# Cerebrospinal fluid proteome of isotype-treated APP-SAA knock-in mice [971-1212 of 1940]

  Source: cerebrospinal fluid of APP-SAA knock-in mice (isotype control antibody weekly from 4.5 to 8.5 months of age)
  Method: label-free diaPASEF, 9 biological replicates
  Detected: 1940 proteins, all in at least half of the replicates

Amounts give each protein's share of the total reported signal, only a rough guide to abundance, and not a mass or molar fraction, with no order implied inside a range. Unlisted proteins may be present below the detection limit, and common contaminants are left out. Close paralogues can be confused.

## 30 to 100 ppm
  Aars1 (Alanine--tRNA ligase, cytoplasmic) [Q8BGQ7]
  Acp6 (Lysophosphatidic acid phosphatase type 6) [Q8BP40]
  Actn4 (Alpha-actinin-4) [P57780]
  Adam10 (Disintegrin and metalloproteinase domain-containing protein 10) [O35598]
  Adam12 (Disintegrin and metalloproteinase domain-containing protein 12) [Q61824]
  Adam19 (Disintegrin and metalloproteinase domain-containing protein 19) [O35674]
  Adcyap1 (Pituitary adenylate cyclase-activating polypeptide) [O70176]
  Adgre5 (Adhesion G protein-coupled receptor E5) [Q9Z0M6]
  Adk (Adenosine kinase) [P55264]
  Ak1 (Adenylate kinase isoenzyme 1) [Q9R0Y5]
  Akap12 (A-kinase anchor protein 12) [Q9WTQ5]
  Aldh1l1 (Cytosolic 10-formyltetrahydrofolate dehydrogenase) [Q8R0Y6]
  Ap1b1 (AP-1 complex subunit beta-1) [O35643]
  Ap2a1 (AP-2 complex subunit alpha-1) [P17426]
  Ap2a2 (AP-2 complex subunit alpha-2) [P17427]
  Apoc3 (Apolipoprotein C-III) [P33622]
  Aqp4 (Aquaporin-4) [P55088]
  Arl8b (ADP-ribosylation factor-like protein 8B) [Q9CQW2]
  Arpc4 (Actin-related protein 2/3 complex subunit 4) [P59999]
  Aspa (Aspartoacylase) [Q8R3P0]
  Ass1 (Argininosuccinate synthase) [P16460]
  Banf1 (Barrier-to-autointegration factor) [O54962]
  Bcam (Basal cell adhesion molecule) [Q9R069]
  Bche (Cholinesterase) [Q03311]
  Blmh (Bleomycin hydrolase) [Q8R016]
  Blvrb (Flavin reductase (NADPH)) [Q923D2]
  Boc (Brother of CDO) [Q6AZB0]
  Bpnt1 (3'(2'),5'-bisphosphate nucleotidase 1) [Q9Z0S1]
  C1qtnf5 (Complement C1q tumor necrosis factor-related protein 5) [Q8K479]
  Ca10 (Carbonic anhydrase-related protein 10) [P61215]
  Ca3 (Carbonic anhydrase 3) [P16015]
  Calu (Calumenin) [O35887]
  Camk2d (Calcium/calmodulin-dependent protein kinase type II subunit delta) [Q6PHZ2]
  Capzb (F-actin-capping protein subunit beta) [P47757]
  Cbln2 (Cerebellin-2) [Q8BGU2]
  Cd93 (Complement component C1q receptor) [O89103]
  Cdh6 (Cadherin-6) [P97326]
  Cdh7 (Cadherin-7) [Q8BM92]
  Ceacam16 (Cell adhesion molecule CEACAM16) [E9QA28]
  Ces2e (Pyrethroid hydrolase Ces2e) [Q8BK48]
  Cfp (Properdin) [P11680]
  Chit1 (Chitotriosidase-1) [Q9D7Q1]
  Clic4 (Chloride intracellular channel protein 4) [Q9QYB1]
  Clstn2 (Calsyntenin-2) [Q9ER65]
  Clta (Clathrin light chain A) [O08585]
  Col15a1 (Collagen alpha-1(XV) chain) [O35206]
  Col4a2 (Collagen alpha-2(IV) chain) [P08122]
  Col6a2 (Collagen alpha-2(VI) chain) [Q02788]
  Crk (Adapter molecule crk) [Q64010]
  Crp (C-reactive protein) [P14847]
  Ctnnb1 (Catenin beta-1) [Q02248]
  Cxadr (Coxsackievirus and adenovirus receptor homolog) [P97792]
  Cycs (Cytochrome c, somatic) [P62897]
  Cytl1 (Cytokine-like 1) [A1E5L0]
  Dipk2b (Divergent protein kinase domain 2B) [Q8C3I9]
  Dnase2 (Deoxyribonuclease-2-alpha) [P56542]
  Dsg2 (Desmoglein-2) [O55111]
  Efna1 (Ephrin-A1) [P52793]
  Efna5 (Ephrin-A5) [O08543]
  Eloc (Elongin-C) [P83940]
  Emilin2 (EMILIN-2) [Q8K482]
  Enoph1 (Enolase-phosphatase E1) [Q8BGB7]
  Ephb2 (Ephrin type-B receptor 2) [P54763]
  Ext2 (Exostosin-2) [P70428]
  Fabp7 (Fatty acid-binding protein, brain) [P51880]
  Fam20b (Glycosaminoglycan xylosylkinase) [Q8VCS3]
  Fam234b (Protein FAM234B) [Q8BYI8]
  Fat1 (FAT atypical cadherin 1) [A0A087WRT4]
  Fbln7 (Fibulin-7) [Q501P1]
  Fgl1 (Fibrinogen-like protein 1) [Q71KU9]
  Flrt2 (Leucine-rich repeat transmembrane protein FLRT2) [Q8BLU0]
  Gal (Galanin peptides) [P47212]
  Galns (N-acetylgalactosamine-6-sulfatase) [Q571E4]
  Galnt15 (Polypeptide N-acetylgalactosaminyltransferase 15) [Q9D2N8]
  Galnt7 (N-acetylgalactosaminyltransferase 7) [Q80VA0]
  Gap43 (Neuromodulin) [P06837]
  Gdf11 (Growth/differentiation factor 11) [Q9Z1W4]
  Gh1 (Somatotropin) [P06880]
  Glb1 (Beta-galactosidase) [P23780]
  Glo1 (Lactoylglutathione lyase) [Q9CPU0]
  Gp1ba (Platelet glycoprotein Ib alpha chain) [O35930]
  Gpc6 (Glypican-6) [Q9R087]
  Gpd1 (Glycerol-3-phosphate dehydrogenase [NAD(+)], cytoplasmic) [P13707]
  Grb2 (Growth factor receptor-bound protein 2) [Q60631]
  Gstm2 (Glutathione S-transferase Mu 2) [P15626]
  Guca2b (Guanylate cyclase activator 2B) [O09051]
  H2-Q4 (Histocompatibility 2, Q region locus 4) [Q8HWB2]
  H4c1 (Histone H4) [P62806]
  Hapln4 (Hyaluronan and proteoglycan link protein 4) [Q80WM4]
  Hepacam (Hepatic and glial cell adhesion molecule) [Q640R3]
  Hnrnpa2b1 (Heterogeneous nuclear ribonucleoproteins A2/B1) [O88569]
  Hspa13 (Heat shock 70 kDa protein 13) [Q8BM72]
  Hspe1 (10 kDa heat shock protein, mitochondrial) [Q64433]
  Hydin (Hydrocephalus-inducing protein) [Q80W93]
  Hyou1 (Hypoxia up-regulated protein 1) [Q9JKR6]
  Ide (Insulin-degrading enzyme) [Q9JHR7]
  Igf2r (Cation-independent mannose-6-phosphate receptor) [Q07113]
  Ighv1-11 (Immunoglobulin heavy variable V1-11) [A0A0A6YWI9]
  Ighv10-3 (Immunoglobulin heavy variable V10-3) [A0A075B5T6]
  Ighv4-1 (Immunoglobulin heavy variable 4-1) [A0A075B5R5]
  Ighv5-16 (Immunoglobulin heavy variable 5-16) [A0A075B5R0]
  Ighv9-3 (Immunoglobulin heavy variable V9-3) [A0A0B4J1J5]
  Igkv17-121 (Immunoglobulin kappa variable 17-127) [A0A075B5J9]
  Igkv4-57 (Immunoglobulin kappa variable 4-57) [A0A0A6YYE7]
  Igkv5-48 (Immunoglobulin kappa variable 5-48) [P01642]
  Igkv6-15 (Immunoglobulin kappa variable 6-15) [A0A140T8M5]
  Igkv6-32 (Immunoglobulin kappa variable 6-32) [A0A140T8N9]
  Igkv8-24 (Immunoglobulin kappa chain variable 8-24) [A0A140T8P5]
  Igkv8-28 (Immunoglobulin kappa variable 8-28) [A0A075B5N3]
  Iglc2/Iglc3 (Ig lambda-2 chain C region) [P01844]
  Il1r2 (Interleukin-1 receptor type 2) [P27931]
  Islr2 (Immunoglobulin superfamily containing leucine-rich repeat protein 2) [Q5RKR3]
  Jup (Junction plakoglobin) [Q02257]
  Kdm5a (Lysine-specific demethylase 5A) [Q3UXZ9]
  Lama5 (Laminin subunit alpha-5) [Q61001]
  Lcn2 (Neutrophil gelatinase-associated lipocalin) [P11672]
  Lcp1 (Plastin-2) [Q61233]
  Lgi3 (Leucine-rich repeat LGI family member 3) [Q8K406]
  Loxl3 (Lysyl oxidase homolog 3) [Q9Z175]
  Lrfn2 (Leucine-rich repeat and fibronectin type-III domain-containing protein 2) [Q80TG9]
  Lrp1b (Low-density lipoprotein receptor-related protein 1B) [Q9JI18]
  Lrp8 (Low-density lipoprotein receptor-related protein 8) [Q924X6]
  Lrrc4c (Leucine-rich repeat-containing protein 4C) [Q8C031]
  Lrrtm2 (Leucine-rich repeat transmembrane neuronal protein 2) [Q8BGA3]
  Map1lc3b (Microtubule-associated protein 1 light chain 3 beta) [Q9CQV6]
  Matn2 (Matrilin-2) [O08746]
  Mfap2 (Microfibrillar-associated protein 2) [P55002]
  Mfap5 (Microfibrillar-associated protein 5) [Q9QZJ6]
  Mien1 (Migration and invasion enhancer 1) [Q9CQ86]
  Moxd1 (DBH-like monooxygenase protein 1) [Q9CXI3]
  Msn (Moesin) [P26041]
  Mst1 (Hepatocyte growth factor-like protein) [P26928]
  Mup1 (Major urinary protein 1) [P11588]
  Naga (Alpha-N-acetylgalactosaminidase) [Q9QWR8]
  Nedd8 (Ubiquitin-like protein NEDD8) [P29595]
  Neu1 (Sialidase-1) [O35657]
  Nhlrc3 (NHL repeat-containing protein 3) [Q8CCH2]
  Nme1 (Nucleoside diphosphate kinase A) [P15532]
  Notch3 (Neurogenic locus notch homolog protein 3) [Q61982]
  Nqo2 (Ribosyldihydronicotinamide dehydrogenase [quinone]) [Q9JI75]
  Ntrk1 (High affinity nerve growth factor receptor) [Q3UFB7]
  Nudc (Nuclear migration protein nudC) [O35685]
  Nudt3 (Diphosphoinositol polyphosphate phosphohydrolase 1) [Q9JI46]
  Omp (Olfactory marker protein) [Q64288]
  Otub1 (Ubiquitin thioesterase OTUB1) [Q7TQI3]
  Pcdh19 (Protocadherin-19) [Q80TF3]
  Pcdhga2 (Protocadherin gamma A2) [Q91XY6]
  Pcdhga4 (Protocadherin gamma-A4) [Q91XY4]
  Pdia4 (Protein disulfide-isomerase A4) [P08003]
  Pdxk (Pyridoxal kinase) [Q8K183]
  Pgghg (Protein-glucosylgalactosylhydroxylysine glucosidase) [Q8BP56]
  Pgm5 (Phosphoglucomutase-like protein 5) [Q8BZF8]
  Pgrmc1 (Membrane-associated progesterone receptor component 1) [O55022]
  Pitpna (Phosphatidylinositol transfer protein alpha isoform) [P53810]
  Pld4 (5'-3' exonuclease PLD4) [Q8BG07]
  Plec (Plectin) [Q9QXS1]
  Plod2 (Procollagen-lysine,2-oxoglutarate 5-dioxygenase 2) [Q9R0B9]
  Pnp (Purine nucleoside phosphorylase) [P23492]
  Postn (Periostin) [Q62009]
  Ppp1r7 (Protein phosphatase 1 regulatory subunit 7) [Q3UM45]
  Ppp2r1a (Serine/threonine-protein phosphatase 2A 65 kDa regulatory subunit A alpha isoform) [Q76MZ3]
  Prkar1a (cAMP-dependent protein kinase type I-alpha regulatory subunit) [Q9DBC7]
  Prl (Prolactin) [P06879]
  Prss35 (Inactive serine protease 35) [Q8C0F9]
  Psat1 (Phosphoserine aminotransferase) [Q99K85]
  Ptges3 (Prostaglandin E synthase 3) [Q9R0Q7]
  Ptprt (Receptor-type tyrosine-protein phosphatase T) [Q99M80]
  Qprt (Nicotinate-nucleotide pyrophosphorylase [carboxylating]) [Q91X91]
  Qsox2 (Sulfhydryl oxidase 2) [Q3TMX7]
  Rab1a (Ras-related protein Rab-1A) [P62821]
  Rab2a (Ras-related protein Rab-2A) [P53994]
  Rab3a (Ras-related protein Rab-3A) [P63011]
  Rab5a (Ras-related protein Rab-5A) [Q9CQD1]
  Rdx (Radixin) [P26043]
  Robo2 (Roundabout homolog 2) [Q7TPD3]
  Scpep1 (Retinoid-inducible serine carboxypeptidase) [Q920A5]
  Sdc4 (Syndecan-4) [O35988]
  Sema3c (Semaphorin-3C) [Q62181]
  Sema3d (Semaphorin-3D) [Q8BH34]
  Serpinb1a (Leukocyte elastase inhibitor A) [Q9D154]
  Slc12a5 (Solute carrier family 12 member 5) [Q91V14]
  Sned1 (Sushi, nidogen and EGF-like domain-containing protein 1) [Q70E20]
  Stab1 (Stabilin-1) [Q8R4Y4]
  Stip1 (Stress-induced-phosphoprotein 1) [Q60864]
  Stmn1 (Stathmin) [P54227]
  Stmn3 (Stathmin-3) [O70166]
  SWISS-PROT:Q5D862 [CON211]
  SWISS-PROT:Q6KB66-1 [CON177]
  SWISS-PROT:Q8N1N4-2 [CON196]
  Tac3 (Tachykinin-3) [P55099]
  Tagln3 (Transgelin-3) [Q9R1Q8]
  Tenm1 (Teneurin-1) [Q9WTS4]
  Tfpi (Tissue factor pathway inhibitor) [O54819]
  Timp1 (Metalloproteinase inhibitor 1) [P12032]
  Tjp1 (Tight junction protein 1) [P39447]
  Tkt (Transketolase) [P40142]
  Tmem59 (Transmembrane protein 59) [Q9QY73]
  Tnr (Tenascin-R) [Q8BYI9]
  Tnxb (Tenascin XB) [A0A5F8MPH8]
  Tpm1 (Tropomyosin alpha-1 chain) [P58771]
  Tpt1 (Translationally-controlled tumor protein) [P63028]
  Txnl1 (Thioredoxin-like protein 1) [Q8CDN6]
  Uap1l1 (UDP-N-acetylhexosamine pyrophosphorylase-like protein 1) [Q3TW96]
  Uba1 (Ubiquitin-like modifier-activating enzyme 1) [Q02053]
  Ugp2 (UTP--glucose-1-phosphate uridylyltransferase) [Q91ZJ5]
  Vapa (Vesicle-associated membrane protein-associated protein A) [Q9WV55]
  Vcl (Vinculin) [Q64727]
  Vps35 (Vacuolar protein sorting-associated protein 35) [Q9EQH3]
  Ywhah (14-3-3 protein eta) [P68510]

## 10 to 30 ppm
  Acot7 (Cytosolic acyl coenzyme A thioester hydrolase) [Q91V12]
  Akr1b10 (Aldo-keto reductase family 1, member B10 (aldose reductase)) [G5E895]
  Aprt (Adenine phosphoribosyltransferase) [P08030]
  Arsk (Arylsulfatase K) [Q9D2L1]
  Atp1b2 (Sodium/potassium-transporting ATPase subunit beta-2) [P14231]
  Chst10 (Carbohydrate sulfotransferase 10) [Q6PGK7]
  Ctse (Cathepsin E) [P70269]
  Dbh (Dopamine beta-hydroxylase) [Q64237]
  Dmp1 (Dentin matrix acidic phosphoprotein 1) [O55188]
  Glod4 (Glyoxalase domain-containing protein 4) [Q9CPV4]
  Gstm5 (Glutathione S-transferase Mu 5) [P48774]
  Gsto1 (Glutathione S-transferase omega-1) [O09131]
  Hdhd2 (Haloacid dehalogenase-like hydrolase domain-containing protein 2) [Q3UGR5]
  Icam1 (Intercellular adhesion molecule 1) [P13597]
  Igkv9-120 (Immunoglobulin kappa chain variable 9-120) [P01639]
  Lmln (Leishmanolysin-like peptidase) [Q8BMN4]
  Mdh2 (Malate dehydrogenase, mitochondrial) [P08249]
  Mfrp (Membrane frizzled-related protein) [Q8K480]
  Nts (Neurotensin/neuromedin N) [Q9D3P9]
  Otor (Otoraplin) [Q9JIE3]
  Pcdhga7 (Protocadherin gamma subfamily A, 7) [Q6DD96]
  Pkd1 (Polycystin-1) [O08852]
  Pofut2 (GDP-fucose protein O-fucosyltransferase 2) [Q8VHI3]
  Ppic (Peptidyl-prolyl cis-trans isomerase C) [P30412]
  Psma1 (Proteasome subunit alpha type-1) [Q9R1P4]
  Rab18 (Ras-related protein Rab-18) [P35293]
  Scube1 (Signal peptide, CUB and EGF-like domain-containing protein 1) [Q6NZL8]
  Sema4a (Semaphorin-4A) [Q62178]
  Serpina3c (Serine protease inhibitor A3C) [P29621]
  Siglech (Sialic acid binding Ig-like lectin H) [B7ZMQ6]
  Snca (Alpha-synuclein) [O55042]
  SWISS-PROT:P04259 [CON46]
  Unc5d (Netrin receptor UNC5D) [Q8K1S2]